== Drosophila melanogaster SmydA-1 GH11294p [Q7K561] ==

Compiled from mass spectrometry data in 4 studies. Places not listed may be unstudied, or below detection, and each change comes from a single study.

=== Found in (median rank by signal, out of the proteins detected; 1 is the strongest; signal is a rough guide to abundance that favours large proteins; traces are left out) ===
flight muscle; #1400 of 2200 (1 study)
prepupa; #3800 of 6900 (1 study)

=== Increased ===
whole third instar Drosophila melanogaster larvae; heterozygous dilp1 mutation vs mtDNA mutator alone: 1.5-fold (n=4)

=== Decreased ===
whole third instar Drosophila melanogaster larvae; POLγ exonuclease-deficient mtDNA mutator vs tamas wild-type control: 1.5-fold (n=4)

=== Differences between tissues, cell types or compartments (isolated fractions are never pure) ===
Drosophila melanogaster; jump muscle vs flight muscle: 1.5-fold higher (n=2)